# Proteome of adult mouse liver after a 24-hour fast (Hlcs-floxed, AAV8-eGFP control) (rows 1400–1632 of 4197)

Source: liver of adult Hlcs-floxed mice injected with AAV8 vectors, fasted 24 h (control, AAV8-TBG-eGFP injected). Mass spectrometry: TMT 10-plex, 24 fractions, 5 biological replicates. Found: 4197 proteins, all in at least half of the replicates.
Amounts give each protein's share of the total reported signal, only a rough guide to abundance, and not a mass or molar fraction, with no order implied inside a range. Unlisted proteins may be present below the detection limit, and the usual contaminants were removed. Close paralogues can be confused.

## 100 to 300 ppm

| Id | Protein |
| --- | --- |
| Aacs | Acetoacetyl-CoA synthetase |
| Abcb7 | Iron-sulfur clusters transporter ABCB7, mitochondrial |
| Abcc2 | ATP-binding cassette sub-family C member 2 |
| Acot4 | Peroxisomal succinyl-coenzyme A thioesterase |
| Acsf3 | Malonate--CoA ligase ACSF3, mitochondrial |
| Adsl | Adenylosuccinate lyase |
| Adss1 | Adenylosuccinate synthetase isozyme 1 |
| Ak4 | Adenylate kinase 4, mitochondrial |
| Alas1 | 5-aminolevulinate synthase, non-specific, mitochondrial |
| Aldh16a1 | Aldehyde dehydrogenase family 16 member A1 |
| Aldoc | Fructose-bisphosphate aldolase C |
| Amt | Aminomethyltransferase, mitochondrial |
| Anxa1 | Annexin A1 |
| Ap1g1 | AP-1 complex subunit gamma-1 isoform 1 |
| Ap2a1 | AP-2 complex subunit alpha-1 |
| Arf5 | ADP-ribosylation factor 5 |
| Arfgap2 | ADP-ribosylation factor GTPase-activating protein 2 |
| Arih1 | E3 ubiquitin-protein ligase ARIH1 |
| Arl1 | ADP-ribosylation factor-like protein 1 |
| Arl3 | ADP-ribosylation factor-like protein 3 |
| Atg7 | Ubiquitin-like modifier-activating enzyme ATG7 |
| Atp1b1 | Sodium/potassium-transporting ATPase subunit beta-1 |
| Atp5f1e | ATP synthase F(1) complex subunit epsilon, mitochondrial |
| Atp5mg | ATP synthase F(0) complex subunit g, mitochondrial |
| Atp6v1c1 | V-type proton ATPase subunit C 1 |
| Bag3 | BAG family molecular chaperone regulator 3 |
| Bcl2l13 | Bcl-2-like protein 13 |
| Ca8 | Carbonic anhydrase-related protein |
| Calu | calumenin isoform 2 precursor |
| Cavin1 | Caveolae-associated protein 1 |
| Cd36 | Platelet glycoprotein 4 |
| Cd82 | CD82 antigen |
| Cdh1 | Cadherin-1 |
| Cdk5rap3 | CDK5 regulatory subunit-associated protein 3 |
| Cdo1 | Cysteine dioxygenase type 1 |
| Cherp | calcium homeostasis endoplasmic reticulum protein isoform 2 |
| Clcc1 | chloride channel CLIC-like protein 1 isoform X1 |
| Cmas | N-acylneuraminate cytidylyltransferase |
| Col14a1 | Collagen alpha-1(XIV) chain |
| Cox7a2 | Cytochrome c oxidase subunit 7A2, mitochondrial |
| Cr1l | Complement component receptor 1-like protein |
| Cul2 | Cullin-2 |
| Cul3 | Cullin-3 |
| Cul4a | Cullin-4A |
| Cyp3a25 | Cytochrome P450 3A25 |
| Ddx21 | Nucleolar RNA helicase 2 |
| Dek | Protein DEK |
| Deptor | DEP domain-containing mTOR-interacting protein |
| Dhx15 | ATP-dependent RNA helicase DHX15 |
| Dnajc19 | Mitochondrial import inner membrane translocase subunit TIM14 |
| Dynll2 | Dynein light chain 2, cytoplasmic |
| Eif2a | Eukaryotic translation initiation factor 2A |
| Eif2b3 | translation initiation factor eIF-2B subunit gamma isoform 1 |
| Eif3d | Eukaryotic translation initiation factor 3 subunit D |
| Eif3e | Eukaryotic translation initiation factor 3 subunit E |
| Eif3k | Eukaryotic translation initiation factor 3 subunit K |
| Eloc | elongin-C isoform X1 |
| Etfrf1 | Electron transfer flavoprotein regulatory factor 1 |
| Faah | Fatty-acid amide hydrolase 1 |
| Faf1 | FAS-associated factor 1 |
| Fdxr | NADPH:adrenodoxin oxidoreductase, mitochondrial |
| Fndc3a | Fibronectin type-III domain-containing protein 3A |
| G3bp1 | Ras GTPase-activating protein-binding protein 1 |
| G6pdx | Glucose-6-phosphate 1-dehydrogenase X |
| Gaa | Lysosomal alpha-glucosidase |
| Galk1 | Galactokinase |
| Gba1 | Lysosomal acid glucosylceramidase |
| Gcat | 2-amino-3-ketobutyrate coenzyme A ligase, mitochondrial |
| Gcc1 | GRIP and coiled-coil domain-containing protein 1 |
| Gck | Hexokinase-4 |
| Gfer | FAD-linked sulfhydryl oxidase ALR |
| Gfus | GDP-L-fucose synthase isoform X1 |
| Ggcx | Vitamin K-dependent gamma-carboxylase |
| Glg1 | Golgi apparatus protein 1 |
| Gmppb | mannose-1-phosphate guanyltransferase beta isoform X1 |
| Gna13 | Guanine nucleotide-binding protein subunit alpha-13 |
| Golga2 | golgin subfamily A member 2 isoform a |
| Golgb1 | golgin subfamily B member 1 isoform X1 |
| Gsdmd | Gasdermin-D |
| Gtpbp1 | GTP-binding protein 1 |
| H2-D1 | H-2 class I histocompatibility antigen, D-B alpha chain |
| H2-Q10 | H-2 class I histocompatibility antigen, Q10 alpha chain |
| Hectd1 | E3 ubiquitin-protein ligase HECTD1 |
| Hnrnpf | Heterogeneous nuclear ribonucleoprotein F |
| Hsd17b7 | 3-keto-steroid reductase/17-beta-hydroxysteroid dehydrogenase 7 |
| Icam1 | Intercellular adhesion molecule 1 |
| Idnk | Probable gluconokinase |
| Ifi47 | interferon gamma inducible protein 47 |
| Insr | insulin receptor isoform B preproprotein |
| Itpa | Inosine triphosphate pyrophosphatase |
| Kif1b | Kinesin-like protein KIF1B |
| Ktn1 | kinectin isoform X1 |
| Lgals1 | Galectin-1 |
| Lmna | Prelamin-A/C |
| LOC101348589 | poly(rC)-binding protein 2 isoform X16 |
| Lyve1 | Lymphatic vessel endothelial hyaluronic acid receptor 1 |
| Mapk3 | Mitogen-activated protein kinase 3 |
| Mbl2 | Mannose-binding protein C |
| Mblac2 | Acyl-coenzyme A thioesterase MBLAC2 |
| Mmab | Corrinoid adenosyltransferase MMAB |
| Mogs | Mannosyl-oligosaccharide glucosidase |
| Mpc2 | Mitochondrial pyruvate carrier 2 |
| Mrpl1 | Large ribosomal subunit protein uL1m |
| Mrpl12 | Large ribosomal subunit protein bL12m |
| Mrpl20 | Large ribosomal subunit protein bL20m |
| Mrpl28 | Large ribosomal subunit protein bL28m |
| Mrpl3 | Large ribosomal subunit protein uL3m |
| Mrpl37 | Large ribosomal subunit protein mL37 |
| Mrpl46 | Large ribosomal subunit protein mL46 |
| Mrpl47 | Large ribosomal subunit protein uL29m |
| Mrrf | Ribosome-recycling factor, mitochondrial |
| Mtx1 | metaxin-1 isoform 3 |
| Mup20 | Major urinary protein 20 |
| Myg1 | MYG1 exonuclease |
| Naga | Alpha-N-acetylgalactosaminidase |
| Naglu | alpha-N-acetylglucosaminidase precursor |
| Napa | Alpha-soluble NSF attachment protein |
| Nat8f2 | N-acetyltransferase family 8 member 2 |
| Naxd | ATP-dependent (S)-NAD(P)H-hydrate dehydratase |
| Ncln | nicalin isoform X1 |
| Ndufa5 | NADH dehydrogenase [ubiquinone] 1 alpha subcomplex subunit 5 |
| Ndufa6 | NADH dehydrogenase [ubiquinone] 1 alpha subcomplex subunit 6 |
| Ndufb5 | NADH dehydrogenase [ubiquinone] 1 beta subcomplex subunit 5, mitochondrial |
| Nif3l1 | NIF3-like protein 1 |
| Nptn | Neuroplastin |
| NP_001177383.1 | dynactin subunit 2 isoform 1 |
| NP_001264042.1 | 60S ribosomal protein L22 isoform b |
| NP_001343458.1 | UBX domain-containing protein 4 isoform 2 |
| NP_001348035.1 | 40S ribosomal protein S27-like isoform 3 |
| NP_001350246.1 | iron-sulfur cluster assembly enzyme ISCU, mitochondrial isoform 2 |
| NP_001366004.1 | alpha-actinin-1 isoform 3 |
| Nt5c | 5'(3')-deoxyribonucleotidase, cytosolic type |
| Nudcd2 | NudC domain-containing protein 2 |
| Nup37 | Nucleoporin Nup37 |
| Orm1 | Alpha-1-acid glycoprotein 1 |
| Otulin | Ubiquitin thioesterase otulin |
| Pank1 | Pantothenate kinase 1 |
| Pank4 | 4'-phosphopantetheine phosphatase |
| Pcbd1 | Pterin-4-alpha-carbinolamine dehydratase |
| Pdcd4 | Programmed cell death protein 4 |
| Pex5 | Peroxisomal targeting signal 1 receptor |
| Pfdn5 | Prefoldin subunit 5 |
| Plxnb2 | Plexin-B2 |
| Prkaca | cAMP-dependent protein kinase catalytic subunit alpha |
| Psmb8 | Proteasome subunit beta type-8 |
| Ptgr3 | Prostaglandin reductase-3 |
| Ptgs1 | Prostaglandin G/H synthase 1 |
| Pttg1ip | Pituitary tumor-transforming gene 1 protein-interacting protein |
| Rab18 | Ras-related protein Rab-18 |
| Rab35 | Ras-related protein Rab-35 |
| Rab5b | Ras-related protein Rab-5B |
| Rab8a | Ras-related protein Rab-8A |
| Rac1 | ras-related C3 botulinum toxin substrate 1 isoform 1 |
| Rala | Ras-related protein Ral-A |
| Ralb | Ras-related protein Ral-B |
| Rheb | GTP-binding protein Rheb |
| Rpl27a | Large ribosomal subunit protein uL15 |
| Rps28 | Small ribosomal subunit protein eS28 |
| Rragc | Ras-related GTP-binding protein C |
| Rtn3 | Reticulon-3 |
| S100a10 | Protein S100-A10 |
| Sar1b | Small COPII coat GTPase SAR1B |
| Scfd1 | Sec1 family domain-containing protein 1 |
| Sco1 | Protein SCO1 homolog, mitochondrial |
| Sdf4 | 45 kDa calcium-binding protein |
| Selenof | Selenoprotein F |
| Sepsecs | O-phosphoseryl-tRNA(Sec) selenium transferase |
| Serpinb6a | serpin B6 isoform a |
| Sfxn1 | Sideroflexin-1 |
| Slk | STE20-like serine/threonine-protein kinase |
| Smarcc2 | SWI/SNF complex subunit SMARCC2 isoform 4 |
| Snca | Alpha-synuclein |
| Snrpf | Small nuclear ribonucleoprotein F |
| Spcs2 | Signal peptidase complex subunit 2 |
| Sptb | spectrin beta chain, erythrocytic |
| Sqor | Sulfide:quinone oxidoreductase, mitochondrial |
| Sri | Sorcin |
| Srp68 | Signal recognition particle subunit SRP68 |
| Srpra | Signal recognition particle receptor subunit alpha |
| Stard5 | StAR-related lipid transfer protein 5 |
| Stmn1 | Stathmin |
| Stt3b | Dolichyl-diphosphooligosaccharide--protein glycosyltransferase subunit STT3B |
| Sub1 | Activated RNA polymerase II transcriptional coactivator p15 |
| Taok3 | Serine/threonine-protein kinase TAO3 |
| Tiprl | TIP41-like protein |
| Tmed7 | transmembrane emp24 domain-containing protein 7 precursor |
| Tmem214 | Transmembrane protein 214 |
| Tpm2 | Tropomyosin beta chain |
| Trappc3 | Trafficking protein particle complex subunit 3 |
| Tsn | Translin |
| Tspan4 | tetraspanin-4 isoform X1 |
| Ttc36 | Tetratricopeptide repeat protein 36 |
| Tubb5 | Tubulin beta-5 chain |
| Ube2h | Ubiquitin-conjugating enzyme E2 H |
| Ube2m | NEDD8-conjugating enzyme Ubc12 |
| Ubfd1 | Ubiquitin domain-containing protein UBFD1 |
| Ubr4 | E3 ubiquitin-protein ligase UBR4 |
| Ubxn1 | UBX domain-containing protein 1 |
| Ugt1a5 | UDP glucuronosyltransferase 1 family, polypeptide A5 precursor |
| Ugt1a9 | UDP-glucuronosyltransferase 1A9 |
| Ugt2b35 | UDP glucuronosyltransferase 2 family, polypeptide B35 precursor |
| Uqcrh | Cytochrome b-c1 complex subunit 6, mitochondrial |
| Usp7 | ubiquitin carboxyl-terminal hydrolase 7 isoform X1 |
| Vcpip1 | Deubiquitinating protein VCPIP1 |
| Vps26a | Vacuolar protein sorting-associated protein 26A |
| Xpnpep3 | Xaa-Pro aminopeptidase 3 |
| Xpo1 | Exportin-1 |
| XP_006497581.1 | protein FAM107B isoform X1 |
| XP_006502034.1 | glutathione S-transferase Mu 7 isoform X1 |
| XP_006507657.1 | phosphatidylinositol-binding clathrin assembly protein isoform X1 |
| XP_006509607.1 | epidermal growth factor receptor substrate 15-like 1 isoform X1 |
| XP_006509655.1 | arylamine N-acetyltransferase 2 isoform X1 |
| XP_006510751.1 | thymocyte nuclear protein 1 isoform X1 |
| XP_006514124.1 | group XIIB secretory phospholipase A2-like protein isoform X1 |
| XP_006518648.1 | inter-alpha-trypsin inhibitor heavy chain H3 isoform X1 |
| XP_006518876.1 | protein transport protein Sec24C isoform X1 |
| XP_006530908.1 | ubiquitin carboxyl-terminal hydrolase 10 isoform X1 |
| XP_006531532.1 | zinc finger CCCH domain-containing protein 18 isoform X1 |
| XP_006531757.1 | transcription factor p65 isoform X1 |
| XP_006533530.1 | vacuolar-sorting protein SNF8 isoform X1 |
| XP_006538948.1 | enoyl-[acyl-carrier-protein] reductase, mitochondrial isoform X1 |
| XP_011238912.1 | transcription factor BTF3 homolog 4 isoform X1 |
| XP_011239939.1 | solute carrier organic anion transporter family member 2B1 isoform X1 |
| XP_011241675.1 | glutathione S-transferase theta-2 isoform X1 |
| XP_011244566.1 | CD2-associated protein isoform X2 |
| XP_011245453.1 | interferon-induced protein with tetratricopeptide repeats 3 isoform X1 |
| XP_011245738.1 | peripheral plasma membrane protein CASK isoform X8 |
| XP_030104578.1 | poly(U)-binding-splicing factor PUF60 isoform X1 |
| XP_030108341.1 | protein S100-A13 isoform X1 |
| XP_030110111.1 | ataxin-2 isoform X18 |
| XP_036008550.1 | epsin-1 isoform X4 |
| XP_036012322.1 | galectin-3-binding protein isoform X1 |
| XP_036021993.1 | monoglyceride lipase isoform X1 |